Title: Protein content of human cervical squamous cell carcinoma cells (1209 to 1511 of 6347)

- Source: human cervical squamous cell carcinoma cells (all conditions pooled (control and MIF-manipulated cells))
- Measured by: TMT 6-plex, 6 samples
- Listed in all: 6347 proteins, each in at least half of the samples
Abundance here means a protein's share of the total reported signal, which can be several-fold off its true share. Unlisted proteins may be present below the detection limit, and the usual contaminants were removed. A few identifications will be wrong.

Rank	Symbol	Share (%)
1209	SPECC1	0.024
1210	ABHD10	0.024
1211	CORO1B	0.024
1212	RHEB	0.024
1213	NUP50	0.024
1214	XRN1	0.024
1215	INF2	0.024
1216	DLAT	0.024
1217	PTK2	0.024
1218	HMCES	0.023
1219	PSMB7	0.023
1220	CSTF1	0.023
1221	UBXN7	0.023
1222	MCCC1	0.023
1223	PCYT2	0.023
1224	MYLK	0.023
1225	CHD1	0.023
1226	SCARB2	0.023
1227	NDUFA9	0.023
1228	SRPRB	0.023
1229	ETF1	0.023
1230	NNMT	0.023
1231	SGPL1	0.023
1232	PRDX3	0.023
1233	DLG1	0.023
1234	ALAD	0.023
1235	CYCS	0.023
1236	MSI2	0.023
1237	BAG6	0.023
1238	FHIP2A	0.023
1239	HACD3	0.023
1240	TWF1	0.023
1241	SAFB2	0.023
1242	LARS2	0.023
1243	MACROH2A2	0.023
1244	FTSJ3	0.023
1245	CIT	0.023
1246	MVK	0.023
1247	KIF23	0.023
1248	FAH	0.023
1249	STMN1	0.023
1250	HDAC1	0.023
1251	GOLGA3	0.023
1252	RBM4B	0.023
1253	EIF2B3	0.023
1254	INTS13	0.023
1255	RPL18	0.023
1256	CLINT1	0.023
1257	NANS	0.023
1258	HBS1L	0.023
1259	TBL2	0.023
1260	UBE2M	0.023
1261	RAB18	0.023
1262	PBRM1	0.023
1263	EIF4H	0.023
1264	CMAS	0.023
1265	TWF2	0.023
1266	CUL3	0.023
1267	RPL17-C18orf32	0.023
1268	NFS1	0.023
1269	PRIM1	0.023
1270	RAP1GDS1	0.023
1271	ATP5F1C	0.023
1272	VPS26A	0.023
1273	UBE4A	0.023
1274	HMGB2	0.023
1275	MTAP	0.023
1276	DNAJC2	0.023
1277	EML2	0.023
1278	TMED2	0.023
1279	PRP4K	0.023
1280	RAB35	0.023
1281	DCAF1	0.023
1282	FKBP15	0.023
1283	GET3	0.023
1284	IST1	0.022
1285	MYG1	0.022
1286	PPA2	0.022
1287	JUP	0.022
1288	PLOD1	0.022
1289	NIPSNAP2	0.022
1290	PTGES3	0.022
1291	WDR26	0.022
1292	EXOC8	0.022
1293	PTCD3	0.022
1294	SLC12A2	0.022
1295	YWHAB	0.022
1296	HNRNPDL	0.022
1297	AL139300.1	0.022
1298	SEH1L	0.022
1299	PSMD7	0.022
1300	SNTB2	0.022
1301	SFXN3	0.022
1302	TRAPPC8	0.022
1303	PAFAH1B3	0.022
1304	NELFB	0.022
1305	MRPL45	0.022
1306	PIGT	0.022
1307	UQCRFS1	0.022
1308	OSBPL8	0.022
1309	SPCS2	0.022
1310	DDX10	0.022
1311	PAF1	0.022
1312	ESD	0.022
1313	BRD1	0.022
1314	FABP5	0.022
1315	HMGB3	0.022
1316	UPF2	0.022
1317	COTL1	0.022
1318	TTC19	0.022
1319	CHMP4B	0.022
1320	RPS12	0.022
1321	EIF5	0.022
1322	MAGED2	0.022
1323	TSNAX	0.022
1324	VDAC2	0.022
1325	PUS1	0.022
1326	CLIC4	0.022
1327	NR3C1	0.022
1328	KYAT3	0.022
1329	PARP2	0.022
1330	DRG1	0.022
1331	APEX1	0.022
1332	G6PD	0.022
1333	AGO2	0.022
1334	IPO8	0.022
1335	PKM	0.022
1336	GPX4	0.022
1337	PPP2R5D	0.022
1338	IMPA1	0.022
1339	IK	0.022
1340	NBAS	0.022
1341	FHOD1	0.022
1342	CBX5	0.022
1343	GRSF1	0.022
1344	EXOC7	0.022
1345	APRT	0.022
1346	PRDX2	0.022
1347	ITPR2	0.022
1348	RAVER1	0.022
1349	CAVIN1	0.022
1350	MCMBP	0.022
1351	DNAJB1	0.021
1352	ABR	0.021
1353	RHOG	0.021
1354	PICALM	0.021
1355	RABL6	0.021
1356	ZNF638	0.021
1357	COPS3	0.021
1358	DIDO1	0.021
1359	ALDH16A1	0.021
1360	ABCC1	0.021
1361	WBP11	0.021
1362	LYN	0.021
1363	PSMD4	0.021
1364	CASP2	0.021
1365	CTNNBL1	0.021
1366	GPX1	0.021
1367	ATR	0.021
1368	PPIL1	0.021
1369	LUC7L3	0.021
1370	IVD	0.021
1371	WDR11	0.021
1372	AK4	0.021
1373	PLBD2	0.021
1374	COPS6	0.021
1375	PFKM	0.021
1376	NHLRC2	0.021
1377	FNBP1L	0.021
1378	SFXN1	0.021
1379	TUBA4A	0.021
1380	PPP6R3	0.021
1381	RBM15	0.021
1382	UHRF1	0.021
1383	NMD3	0.021
1384	HTATIP2	0.021
1385	SEC63	0.021
1386	NT5C2	0.021
1387	FAF2	0.021
1388	GDI1	0.021
1389	VPS33B	0.021
1390	SRSF9	0.021
1391	PMPCB	0.021
1392	EXOC5	0.021
1393	FDFT1	0.021
1394	RCN1	0.021
1395	SLTM	0.021
1396	QNG1	0.021
1397	ATP1B3	0.021
1398	PPFIA1	0.021
1399	AL049629.2	0.021
1400	CAPG	0.021
1401	UACA	0.021
1402	USP34	0.021
1403	TMED9	0.021
1404	P3H1	0.021
1405	RTN1	0.021
1406	RPS18	0.021
1407	SUCLG1	0.021
1408	NDUFAB1	0.021
1409	NADK2	0.021
1410	RIC8A	0.021
1411	CDK1	0.021
1412	PUS7	0.021
1413	RDH13	0.021
1414	ZC3H14	0.021
1415	ARID1A	0.021
1416	CMBL	0.021
1417	ENO2	0.021
1418	NUP37	0.021
1419	PAPOLA	0.021
1420	TTC39C	0.021
1421	CLPB	0.021
1422	DNTTIP2	0.021
1423	OTUB1	0.021
1424	CHAMP1	0.021
1425	ARIH1	0.021
1426	EPN1	0.021
1427	SLC27A4	0.021
1428	FKBP3	0.021
1429	MRPL1	0.021
1430	BPNT1	0.021
1431	FHL1	0.021
1432	PRRC1	0.021
1433	SEC22B	0.021
1434	WDR5	0.021
1435	HNRNPA0	0.021
1436	SPTBN1	0.021
1437	OSBPL3	0.021
1438	GYS1	0.021
1439	STT3B	0.021
1440	PPIL3	0.021
1441	WDR43	0.021
1442	PPP1R7	0.021
1443	ZC3H15	0.021
1444	AFG2A	0.021
1445	COG7	0.021
1446	SEC24B	0.02
1447	WLS	0.02
1448	ATP5PB	0.02
1449	CPSF7	0.02
1450	CASP4	0.02
1451	HDGFL2	0.02
1452	CHERP	0.02
1453	TECR	0.02
1454	MTHFD2	0.02
1455	RPS6KA3	0.02
1456	RBM22	0.02
1457	BOP1	0.02
1458	MTA1	0.02
1459	MON2	0.02
1460	CRYBG1	0.02
1461	EIF3J	0.02
1462	DRG2	0.02
1463	GNAI2	0.02
1464	PGM5	0.02
1465	ADA	0.02
1466	PIK3C2A	0.02
1467	EIF3H	0.02
1468	KIF2A	0.02
1469	DERA	0.02
1470	LTN1	0.02
1471	PRC1	0.02
1472	DNAJC10	0.02
1473	PLCG1	0.02
1474	GPRC5A	0.02
1475	PITPNA	0.02
1476	RANBP1	0.02
1477	DHRS4	0.02
1478	TPD52L2	0.02
1479	RCN2	0.02
1480	HAGH	0.02
1481	LRPAP1	0.02
1482	MYL6	0.02
1483	PHF3	0.02
1484	NCLN	0.02
1485	CISD1	0.02
1486	CPSF6	0.02
1487	TBCE	0.02
1488	PRPS1	0.02
1489	CLIP2	0.02
1490	NVL	0.02
1491	ARPC3	0.02
1492	TRMT6	0.02
1493	PGAM5	0.02
1494	COPG2	0.02
1495	RTN4	0.02
1496	CLCC1	0.02
1497	CNOT9	0.02
1498	DTYMK	0.02
1499	CXADR	0.02
1500	BOD1L1	0.02
1501	TMX3	0.02
1502	KDM3B	0.02
1503	DDX39B	0.02
1504	CAPN7	0.02
1505	RPRD2	0.02
1506	TSN	0.02
1507	LNPEP	0.02
1508	SSBP1	0.02
1509	BTAF1	0.02
1510	RBBP5	0.02
1511	AGK	0.02